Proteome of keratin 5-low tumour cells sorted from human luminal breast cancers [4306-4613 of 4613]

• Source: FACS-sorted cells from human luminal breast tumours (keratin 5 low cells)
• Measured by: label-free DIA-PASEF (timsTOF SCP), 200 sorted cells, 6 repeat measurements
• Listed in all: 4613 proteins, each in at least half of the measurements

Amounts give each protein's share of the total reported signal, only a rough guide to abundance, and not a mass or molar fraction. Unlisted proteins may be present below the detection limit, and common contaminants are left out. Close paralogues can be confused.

| gene name | name | amount (ppm) | detected in |
| --- | --- | --- | --- |
| FERMT3 | Fermitin family homolog 3 | 11 | 3/6 |
| ITPK1 | Inositol-tetrakisphosphate 1-kinase | 11 | 4/6 |
| YOD1 | Ubiquitin thioesterase OTU1 | 11 | 4/6 |
| PPP2R5A | Serine/threonine-protein phosphatase 2A 56 kDa regulatory subunit alpha isoform | 11 | 5/6 |
| ADSS1 | Adenylosuccinate synthetase isozyme 1 | 11 | 6/6 |
| TBCC | Tubulin-specific chaperone C | 11 | 4/6 |
| NGLY1 | Peptide-N(4)-(N-acetyl-beta-glucosaminyl)asparagine amidase | 11 | 5/6 |
| RAB11FIP5 | Rab11 family-interacting protein 5 | 11 | 6/6 |
| TMEM87B | Transmembrane protein 87B | 11 | 6/6 |
| RALGAPB | Ral GTPase-activating protein subunit beta | 11 | 6/6 |
| BAG5 | BAG family molecular chaperone regulator 5 | 11 | 6/6 |
| NUDT12 | NAD-capped RNA hydrolase NUDT12 | 11 | 6/6 |
| POU2F1 | POU domain, class 2, transcription factor 1 | 11 | 6/6 |
| HECTD4 | Probable E3 ubiquitin-protein ligase HECTD4 | 11 | 6/6 |
| RAP1GDS1 | Rap1 GTPase-GDP dissociation stimulator 1 | 11 | 4/6 |
| PGS1 | CDP-diacylglycerol--glycerol-3-phosphate 3-phosphatidyltransferase, mitochondrial | 11 | 5/6 |
| ZFP36L1 | mRNA decay activator protein ZFP36L1 | 11 | 6/6 |
| CDKN2A | Cyclin-dependent kinase inhibitor 2A | 11 | 6/6 |
| ARHGAP12 | Rho GTPase-activating protein 12 | 11 | 5/6 |
| FBXO3 | F-box only protein 3 | 10 | 6/6 |
| CCP110 | Centriolar coiled-coil protein of 110 kDa | 10 | 5/6 |
| WDR6 | tRNA (34-2'-O)-methyltransferase regulator WDR6 | 10 | 5/6 |
| LRRC8A | Volume-regulated anion channel subunit LRRC8A | 10 | 5/6 |
| HERC2 | E3 ubiquitin-protein ligase HERC2 | 10 | 5/6 |
| PDPK1 | 3-phosphoinositide-dependent protein kinase 1 | 10 | 6/6 |
| PPFIA1 | Liprin-alpha-1 | 10 | 6/6 |
| EXOC5 | Exocyst complex component 5 | 10 | 6/6 |
| EPB41L4B | Band 4.1-like protein 4B | 10 | 5/6 |
| PPP2R2D | Serine/threonine-protein phosphatase 2A 55 kDa regulatory subunit B delta isoform | 10 | 5/6 |
| FBXO2 | F-box only protein 2 | 10 | 6/6 |
| SCIN | Scinderin | 10 | 6/6 |
| RBM45 | RNA-binding protein 45 | 10 | 6/6 |
| POLR2D | DNA-directed RNA polymerase II subunit RPB4 | 10 | 6/6 |
| ELMO3 | Engulfment and cell motility protein 3 | 10 | 5/6 |
| FGD3 | FYVE, RhoGEF and PH domain-containing protein 3 | 10 | 4/6 |
| UBE2Q1 | Ubiquitin-conjugating enzyme E2 Q1 | 10 | 3/6 |
| UBN1 | Ubinuclein-1 | 10 | 4/6 |
| GNA15 | Guanine nucleotide-binding protein subunit alpha-15 | 10 | 5/6 |
| VIPAS39 | Spermatogenesis-defective protein 39 homolog | 10 | 4/6 |
| ABI2 | Abl interactor 2 | 10 | 6/6 |
| CEP170B | Centrosomal protein of 170 kDa protein B | 10 | 5/6 |
| TCF25 | Ribosome quality control complex subunit TCF25 | 10 | 4/6 |
| TDRKH | Tudor and KH domain-containing protein | 10 | 5/6 |
| POLR1B | DNA-directed RNA polymerase I subunit RPA2 | 10 | 6/6 |
| EPS15 | Epidermal growth factor receptor substrate 15 | 10 | 6/6 |
| MAP3K20 | Mitogen-activated protein kinase kinase kinase 20 | 10 | 5/6 |
| BGN | Biglycan | 9.9 | 4/6 |
| NBEAL2 | Neurobeachin-like protein 2 | 9.9 | 6/6 |
| DDI1 | Protein DDI1 homolog 1 | 9.9 | 3/6 |
| ACTR5 | Actin-related protein 5 | 9.9 | 6/6 |
| LIMS1 | LIM and senescent cell antigen-like-containing domain protein 1 | 9.9 | 6/6 |
| TRMT1L | tRNA (guanine(27)-N(2))-dimethyltransferase | 9.9 | 5/6 |
| UTY | Histone demethylase UTY | 9.9 | 5/6 |
| AP5Z1 | AP-5 complex subunit zeta-1 | 9.8 | 5/6 |
| LSM14B | Protein LSM14 homolog B | 9.8 | 5/6 |
| BIRC6 | Dual E2 ubiquitin-conjugating enzyme/E3 ubiquitin-protein ligase BIRC6 | 9.8 | 6/6 |
| TNK2 | Activated CDC42 kinase 1 | 9.8 | 6/6 |
| GLS | Glutaminase kidney isoform, mitochondrial | 9.8 | 5/6 |
| CPPED1 | Serine/threonine-protein phosphatase CPPED1 | 9.8 | 6/6 |
| EIF2D | Eukaryotic translation initiation factor 2D | 9.8 | 5/6 |
| EIF1AX | Eukaryotic translation initiation factor 1A, X-chromosomal | 9.7 | 6/6 |
| JPT1 | Jupiter microtubule associated homolog 1 | 9.7 | 6/6 |
| AAMP | Angio-associated migratory cell protein | 9.7 | 6/6 |
| SCRN2 | Secernin-2 | 9.6 | 5/6 |
| SETDB1 | Histone-lysine N-methyltransferase SETDB1 | 9.6 | 6/6 |
| OXNAD1 | Oxidoreductase NAD-binding domain-containing protein 1 | 9.6 | 6/6 |
| TUFT1 | Tuftelin | 9.6 | 4/6 |
| TNS3 | Tensin-3 | 9.6 | 4/6 |
| ZDHHC5 | Palmitoyltransferase ZDHHC5 | 9.6 | 6/6 |
| KIF2B | Kinesin-like protein KIF2B | 9.6 | 5/6 |
| BUD23 | 18S rRNA (guanine-N(7))-methyltransferase | 9.5 | 5/6 |
| REPIN1 | DNA-binding protein REPIN1 | 9.5 | 5/6 |
| LZTFL1 | Leucine zipper transcription factor-like protein 1 | 9.5 | 4/6 |
| STAT6 | Signal transducer and activator of transcription 6 | 9.5 | 6/6 |
| HLA-DPB1 | HLA class II histocompatibility antigen, DP beta 1 chain | 9.5 | 4/6 |
| SLFN5 | Schlafen family member 5 | 9.5 | 4/6 |
| CCDC88C | Protein Daple | 9.5 | 4/6 |
| COPS8 | COP9 signalosome complex subunit 8 | 9.5 | 4/6 |
| CASP8 | Caspase-8 | 9.5 | 5/6 |
| MT-ND5 | NADH-ubiquinone oxidoreductase chain 5 | 9.4 | 4/6 |
| DNAAF10 | Dynein axonemal assembly factor 10 | 9.4 | 4/6 |
| HSF1 | Heat shock factor protein 1 | 9.4 | 5/6 |
| AFG2B | ATPase family gene 2 protein homolog B | 9.3 | 4/6 |
| BCAP29 | B-cell receptor-associated protein 29 | 9.3 | 4/6 |
| PLAAT3 | Phospholipase A and acyltransferase 3 | 9.3 | 4/6 |
| DHRS3 | Short-chain dehydrogenase/reductase 3 | 9.3 | 6/6 |
| USP36 | Ubiquitin carboxyl-terminal hydrolase 36 | 9.3 | 5/6 |
| LAMTOR3 | Ragulator complex protein LAMTOR3 | 9.3 | 5/6 |
| WDR48 | WD repeat-containing protein 48 | 9.3 | 6/6 |
| COBLL1 | Cordon-bleu protein-like 1 | 9.2 | 6/6 |
| NELFB | Negative elongation factor B | 9.2 | 6/6 |
| TAX1BP3 | Tax1-binding protein 3 | 9.2 | 5/6 |
| GBP1 | Guanylate-binding protein 1 | 9.2 | 6/6 |
| ZNF574 | Zinc finger protein 574 | 9.1 | 5/6 |
| EIF1 | Eukaryotic translation initiation factor 1 | 9.1 | 4/6 |
| PRKRIP1 | PRKR-interacting protein 1 | 9.1 | 5/6 |
| RFX5 | DNA-binding protein RFX5 | 9 | 5/6 |
| JUND | Transcription factor JunD | 9 | 6/6 |
| PAWR | PRKC apoptosis WT1 regulator protein | 9 | 6/6 |
| NEPRO | Nucleolus and neural progenitor protein | 9 | 5/6 |
| MLST8 | Target of rapamycin complex subunit LST8 | 9 | 6/6 |
| TBC1D13 | TBC1 domain family member 13 | 9 | 4/6 |
| VPS50 | Syndetin | 8.9 | 6/6 |
| MMS19 | MMS19 nucleotide excision repair protein homolog | 8.8 | 5/6 |
| MGRN1 | E3 ubiquitin-protein ligase MGRN1 | 8.8 | 4/6 |
| XYLB | Xylulose kinase | 8.7 | 6/6 |
| PFDN5 | Prefoldin subunit 5 | 8.7 | 4/6 |
| KCMF1 | E3 ubiquitin-protein ligase KCMF1 | 8.6 | 5/6 |
| CBX4 | E3 SUMO-protein ligase CBX4 | 8.6 | 6/6 |
| ATG5 | Autophagy protein 5 | 8.6 | 5/6 |
| MAP3K7 | Mitogen-activated protein kinase kinase kinase 7 | 8.5 | 6/6 |
| SHOC2 | Leucine-rich repeat protein SHOC-2 | 8.5 | 5/6 |
| CTSC | Dipeptidyl peptidase 1 | 8.4 | 6/6 |
| FCHO2 | F-BAR domain only protein 2 | 8.4 | 5/6 |
| TRIM65 | E3 ubiquitin-protein ligase TRIM65 | 8.4 | 5/6 |
| SP100 | Nuclear autoantigen Sp-100 | 8.3 | 5/6 |
| DPH2 | 2-(3-amino-3-carboxypropyl)histidine synthase subunit 2 | 8.3 | 6/6 |
| AKAP13 | A-kinase anchor protein 13 | 8.3 | 5/6 |
| LTN1 | E3 ubiquitin-protein ligase listerin | 8.3 | 5/6 |
| CNOT6L | CCR4-NOT transcription complex subunit 6-like | 8.3 | 3/6 |
| OBSL1 | Obscurin-like protein 1 | 8.3 | 4/6 |
| CNOT10 | CCR4-NOT transcription complex subunit 10 | 8.2 | 3/6 |
| KIFAP3 | Kinesin-associated protein 3 | 8.1 | 5/6 |
| KCTD12 | BTB/POZ domain-containing protein KCTD12 | 8.1 | 4/6 |
| ATXN3 | Ataxin-3 | 8.1 | 5/6 |
| NCDN | Neurochondrin | 8.1 | 4/6 |
| SNX30 | Sorting nexin-30 | 8 | 6/6 |
| ABITRAM | Protein Abitram | 8 | 4/6 |
| SEZ6L2 | Seizure 6-like protein 2 | 8 | 6/6 |
| SHARPIN | Sharpin | 8 | 5/6 |
| PRMT3 | Protein arginine N-methyltransferase 3 | 8 | 5/6 |
| DHPS | Deoxyhypusine synthase | 7.9 | 4/6 |
| SNX9 | Sorting nexin-9 | 7.9 | 4/6 |
| TTC4 | Tetratricopeptide repeat protein 4 | 7.9 | 4/6 |
| SLC25A19 | Mitochondrial thiamine pyrophosphate carrier | 7.9 | 5/6 |
| PARVA | Alpha-parvin | 7.9 | 4/6 |
| STK38L | Serine/threonine-protein kinase 38-like | 7.9 | 3/6 |
| SARG | Specifically androgen-regulated gene protein | 7.9 | 6/6 |
| AGAP1 | Arf-GAP with GTPase, ANK repeat and PH domain-containing protein 1 | 7.8 | 4/6 |
| PYGO2 | Pygopus homolog 2 | 7.8 | 4/6 |
| NAA25 | N-alpha-acetyltransferase 25, NatB auxiliary subunit | 7.8 | 3/6 |
| ISG20 | Interferon-stimulated gene 20 kDa protein | 7.8 | 5/6 |
| HSPA12B | Heat shock 70 kDa protein 12B | 7.8 | 4/6 |
| URI1 | Unconventional prefoldin RPB5 interactor 1 | 7.8 | 3/6 |
| SBNO1 | Protein strawberry notch homolog 1 | 7.8 | 4/6 |
| PPP6R2 | Serine/threonine-protein phosphatase 6 regulatory subunit 2 | 7.8 | 5/6 |
| COMMD2 | COMM domain-containing protein 2 | 7.8 | 3/6 |
| ST13P5 | Putative protein FAM10A5 | 7.7 | 6/6 |
| SMYD5 | Protein-lysine N-trimethyltransferase SMYD5 | 7.7 | 4/6 |
| PDRG1 | p53 and DNA damage-regulated protein 1 | 7.7 | 5/6 |
| FASTKD1 | FAST kinase domain-containing protein 1, mitochondrial | 7.7 | 4/6 |
| DNAJC2 | DnaJ homolog subfamily C member 2 | 7.6 | 5/6 |
| MED24 | Mediator of RNA polymerase II transcription subunit 24 | 7.6 | 5/6 |
| DGCR8 | Microprocessor complex subunit DGCR8 | 7.6 | 6/6 |
| UAP1 | UDP-N-acetylhexosamine pyrophosphorylase | 7.6 | 4/6 |
| PRKAB1 | 5'-AMP-activated protein kinase subunit beta-1 | 7.6 | 6/6 |
| CAB39 | Calcium-binding protein 39 | 7.6 | 5/6 |
| CHD9 | Chromodomain-helicase-DNA-binding protein 9 | 7.5 | 4/6 |
| HBS1L | HBS1-like protein | 7.5 | 4/6 |
| STARD7 | StAR-related lipid transfer protein 7, mitochondrial | 7.5 | 4/6 |
| LLPH | Protein LLP homolog | 7.5 | 5/6 |
| TOR1B | Torsin-1B | 7.5 | 5/6 |
| LPCAT2 | Lysophosphatidylcholine acyltransferase 2 | 7.5 | 5/6 |
| PHKA1 | Phosphorylase b kinase regulatory subunit alpha, skeletal muscle isoform | 7.5 | 4/6 |
| LGALS8 | Galectin-8 | 7.5 | 4/6 |
| TXLNA | Alpha-taxilin | 7.4 | 3/6 |
| PSMB9 | Proteasome subunit beta type-9 | 7.4 | 3/6 |
| HEATR5A | HEAT repeat-containing protein 5A | 7.4 | 4/6 |
| UBXN6 | UBX domain-containing protein 6 | 7.4 | 3/6 |
| PARP14 | Protein mono-ADP-ribosyltransferase PARP14 | 7.4 | 5/6 |
| RSAD1 | Radical S-adenosyl methionine domain-containing protein 1, mitochondrial | 7.4 | 4/6 |
| TTC39A | Tetratricopeptide repeat protein 39A | 7.4 | 4/6 |
| AP5B1 | AP-5 complex subunit beta-1 | 7.4 | 4/6 |
| KPNA4 | Importin subunit alpha-3 | 7.3 | 3/6 |
| KAT7 | Histone acetyltransferase KAT7 | 7.3 | 4/6 |
| RPUSD3 | Mitochondrial mRNA pseudouridine synthase RPUSD3 | 7.3 | 6/6 |
| DIP2A | Disco-interacting protein 2 homolog A | 7.3 | 5/6 |
| TNIP1 | TNFAIP3-interacting protein 1 | 7.2 | 5/6 |
| FAM114A1 | Protein NOXP20 | 7.2 | 4/6 |
| COL6A1 | Collagen alpha-1(VI) chain | 7.2 | 4/6 |
| DCK | Deoxycytidine kinase | 7.2 | 5/6 |
| OXR1 | Oxidation resistance protein 1 | 7.1 | 5/6 |
| BLOC1S1 | Biogenesis of lysosome-related organelles complex 1 subunit 1 | 7.1 | 4/6 |
| DCUN1D5 | DCN1-like protein 5 | 7.1 | 3/6 |
| MICALL1 | MICAL-like protein 1 | 7 | 6/6 |
| TTI1 | TELO2-interacting protein 1 homolog | 7 | 4/6 |
| RIN1 | Ras and Rab interactor 1 | 7 | 5/6 |
| DIS3L2 | DIS3-like exonuclease 2 | 7 | 5/6 |
| CYRIB | CYFIP-related Rac1 interactor B | 6.9 | 4/6 |
| TTC27 | Tetratricopeptide repeat protein 27 | 6.9 | 5/6 |
| CCS | Copper chaperone for superoxide dismutase | 6.9 | 6/6 |
| LGALSL | Galectin-related protein | 6.8 | 3/6 |
| RNF214 | RING finger protein 214 | 6.8 | 6/6 |
| FUCA2 | Plasma alpha-L-fucosidase | 6.8 | 5/6 |
| RND3 | Rho-related GTP-binding protein RhoE | 6.7 | 5/6 |
| TAF9B | Transcription initiation factor TFIID subunit 9B | 6.7 | 4/6 |
| NUB1 | NEDD8 ultimate buster 1 | 6.7 | 4/6 |
| RALB | Ras-related protein Ral-B | 6.7 | 6/6 |
| ZCCHC17 | Zinc finger CCHC domain-containing protein 17 | 6.6 | 5/6 |
| ZBTB7A | Zinc finger and BTB domain-containing protein 7A | 6.6 | 3/6 |
| EPS8 | Epidermal growth factor receptor kinase substrate 8 | 6.6 | 4/6 |
| CCDC43 | Coiled-coil domain-containing protein 43 | 6.6 | 3/6 |
| IRF6 | Interferon regulatory factor 6 | 6.5 | 5/6 |
| DVL1 | Segment polarity protein dishevelled homolog DVL-1 | 6.5 | 4/6 |
| LRCH3 | DISP complex protein LRCH3 | 6.5 | 5/6 |
| SULT2B1 | Sulfotransferase 2B1 | 6.4 | 6/6 |
| VGLL4 | Transcription cofactor vestigial-like protein 4 | 6.4 | 4/6 |
| EPB41L2 | Band 4.1-like protein 2 | 6.3 | 3/6 |
| AKT2 | RAC-beta serine/threonine-protein kinase | 6.3 | 4/6 |
| CTSL | Procathepsin L | 6.3 | 5/6 |
| ANAPC2 | Anaphase-promoting complex subunit 2 | 6.3 | 5/6 |
| ORC3 | Origin recognition complex subunit 3 | 6.2 | 5/6 |
| BCAS3 | BCAS3 microtubule associated cell migration factor | 6.2 | 3/6 |
| IRAK1 | Interleukin-1 receptor-associated kinase 1 | 6.1 | 6/6 |
| CRYL1 | Lambda-crystallin homolog | 6.1 | 5/6 |
| UEVLD | Ubiquitin-conjugating enzyme E2 variant 3 | 6.1 | 4/6 |
| CDK1 | Cyclin-dependent kinase 1 | 6 | 3/6 |
| FTH1 | Ferritin heavy chain | 6 | 4/6 |
| FNTB | Protein farnesyltransferase subunit beta | 6 | 3/6 |
| RNGTT | mRNA-capping enzyme | 5.9 | 4/6 |
| SCAI | Protein SCAI | 5.9 | 6/6 |
| LAMA5 | Laminin subunit alpha-5 | 5.9 | 5/6 |
| AAR2 | Protein AAR2 homolog | 5.9 | 5/6 |
| YTHDF1 | YTH domain-containing family protein 1 | 5.9 | 5/6 |
| NR2C2AP | Nuclear receptor 2C2-associated protein | 5.8 | 4/6 |
| ZFYVE16 | Zinc finger FYVE domain-containing protein 16 | 5.8 | 4/6 |
| ELMO2 | Engulfment and cell motility protein 2 | 5.8 | 4/6 |
| HPF1 | Histone PARylation factor 1 | 5.7 | 4/6 |
| CRYZL1 | Quinone oxidoreductase-like protein 1 | 5.7 | 3/6 |
| PIK3R2 | Phosphatidylinositol 3-kinase regulatory subunit beta | 5.5 | 4/6 |
| MEA1 | Male-enhanced antigen 1 | 5.5 | 3/6 |
| CD109 | CD109 antigen | 5.5 | 4/6 |
| RNF169 | E3 ubiquitin-protein ligase RNF169 | 5.5 | 5/6 |
| CPTP | Ceramide-1-phosphate transfer protein | 5.4 | 4/6 |
| NTAQ1 | Protein N-terminal glutamine amidohydrolase | 5.4 | 4/6 |
| AFAP1 | Actin filament-associated protein 1 | 5.4 | 5/6 |
| KAT6A | Histone acetyltransferase KAT6A | 5.4 | 3/6 |
| IFI35 | Interferon-induced 35 kDa protein | 5.4 | 3/6 |
| DHX32 | Putative pre-mRNA-splicing factor ATP-dependent RNA helicase DHX32 | 5.3 | 6/6 |
| ANO10 | Anoctamin-10 | 5.3 | 3/6 |
| PPP4R2 | Serine/threonine-protein phosphatase 4 regulatory subunit 2 | 5.2 | 6/6 |
| AZU1 | Azurocidin | 5.2 | 3/6 |
| ZNG1A | Zinc-regulated GTPase metalloprotein activator 1A | 5.2 | 3/6 |
| PUSL1 | tRNA pseudouridine synthase-like 1 | 5.2 | 5/6 |
| ADAM15 | Disintegrin and metalloproteinase domain-containing protein 15 | 5.1 | 4/6 |
| SGK3 | Serine/threonine-protein kinase Sgk3 | 5.1 | 4/6 |
| SOD1 | Superoxide dismutase [Cu-Zn] | 5 | 3/6 |
| DIP2B | Disco-interacting protein 2 homolog B | 5 | 4/6 |
| NISCH | Nischarin | 4.9 | 4/6 |
| TFDP1 | Transcription factor Dp-1 | 4.9 | 3/6 |
| CUL7 | Cullin-7 | 4.9 | 3/6 |
| PRPS2 | Ribose-phosphate pyrophosphokinase 2 | 4.8 | 4/6 |
| DDX60 | Probable ATP-dependent RNA helicase DDX60 | 4.8 | 4/6 |
| MOCS2 | Molybdopterin synthase catalytic subunit | 4.8 | 4/6 |
| TANC1 | Protein TANC1 | 4.8 | 4/6 |
| TTC9C | Tetratricopeptide repeat protein 9C | 4.7 | 3/6 |
| STING1 | Stimulator of interferon genes protein | 4.7 | 3/6 |
| TIGAR | Fructose-2,6-bisphosphatase TIGAR | 4.6 | 6/6 |
| GCC1 | GRIP and coiled-coil domain-containing protein 1 | 4.6 | 4/6 |
| ENOPH1 | Enolase-phosphatase E1 | 4.5 | 5/6 |
| ANAPC7 | Anaphase-promoting complex subunit 7 | 4.4 | 4/6 |
| CCDC28A | Coiled-coil domain-containing protein 28A | 4.4 | 4/6 |
| TADA3 | Transcriptional adapter 3 | 4.3 | 4/6 |
| PPP6R1 | Serine/threonine-protein phosphatase 6 regulatory subunit 1 | 4.3 | 3/6 |
| USP13 | Ubiquitin carboxyl-terminal hydrolase 13 | 4.3 | 4/6 |
| BORCS5 | BLOC-1-related complex subunit 5 | 4.2 | 3/6 |
| TMEM102 | Transmembrane protein 102 | 4.1 | 4/6 |
| RABGGTB | Geranylgeranyl transferase type-2 subunit beta | 4.1 | 3/6 |
| NMRK1 | Nicotinamide riboside kinase 1 | 4.1 | 4/6 |
| MAEA | E3 ubiquitin-protein transferase MAEA | 4.1 | 3/6 |
| SUDS3 | Sin3 histone deacetylase corepressor complex component SDS3 | 4 | 4/6 |
| WDR47 | WD repeat-containing protein 47 | 3.9 | 4/6 |
| DRAP1 | Dr1-associated corepressor | 3.9 | 5/6 |
| GRB10 | Growth factor receptor-bound protein 10 | 3.8 | 3/6 |
| RHEB | GTP-binding protein Rheb | 3.8 | 3/6 |
| UBE2O | (E3-independent) E2 ubiquitin-conjugating enzyme | 3.8 | 3/6 |
| NEDD1 | Protein NEDD1 | 3.7 | 4/6 |
| RPUSD2 | Pseudouridylate synthase RPUSD2 | 3.7 | 3/6 |
| CNNM4 | Metal transporter CNNM4 | 3.7 | 4/6 |
| USP3 | Ubiquitin carboxyl-terminal hydrolase 3 | 3.7 | 4/6 |
| NCF1B | Putative neutrophil cytosol factor 1B | 3.7 | 3/6 |
| CCNL1 | Cyclin-L1 | 3.7 | 3/6 |
| PPP1R21 | Protein phosphatase 1 regulatory subunit 21 | 3.6 | 4/6 |
| DCLK1 | Serine/threonine-protein kinase DCLK1 | 3.6 | 3/6 |
| ZMAT2 | Zinc finger matrin-type protein 2 | 3.6 | 3/6 |
| MAPK9 | Mitogen-activated protein kinase 9 | 3.6 | 4/6 |
| ORC4 | Origin recognition complex subunit 4 | 3.5 | 3/6 |
| ZNF316 | Zinc finger protein 316 | 3.5 | 5/6 |
| TARBP1 | tRNA (guanosine(18)-2'-O)-methyltransferase TARBP1 | 3.4 | 3/6 |
| SZT2 | KICSTOR complex protein SZT2 | 3.3 | 3/6 |
| IREB2 | Iron-responsive element-binding protein 2 | 3.2 | 4/6 |
| ZFP62 | Zinc finger protein 62 homolog | 3.2 | 4/6 |
| TSC22D4 | TSC22 domain family protein 4 | 3 | 3/6 |
| FAM114A2 | Protein FAM114A2 | 2.8 | 3/6 |
| LTV1 | Protein LTV1 homolog | 2.7 | 3/6 |
| RABEPK | Rab9 effector protein with kelch motifs | 2.7 | 3/6 |
| IRAK4 | Interleukin-1 receptor-associated kinase 4 | 2.7 | 3/6 |
| MAP2K1 | Dual specificity mitogen-activated protein kinase kinase 1 | 2.7 | 3/6 |
| STARD13 | StAR-related lipid transfer protein 13 | 2.6 | 3/6 |
| ANKRD50 | Ankyrin repeat domain-containing protein 50 | 2.5 | 3/6 |
| BPIFA1 | BPI fold-containing family A member 1 | 2.4 | 3/6 |
| RAB3IP | Rab-3A-interacting protein | 2.1 | 3/6 |
| FAM185A | Protein FAM185A | 2 | 3/6 |
| TTC21B | Tetratricopeptide repeat protein 21B | 1.8 | 3/6 |
| GSK3A | Glycogen synthase kinase-3 alpha | 1.8 | 3/6 |
| KAT8 | Histone acetyltransferase KAT8 | 1.7 | 3/6 |
| TNFAIP2 | Tumor necrosis factor alpha-induced protein 2 | 1.5 | 4/6 |
| EPN2 | Epsin-2 | 0.95 | 3/6 |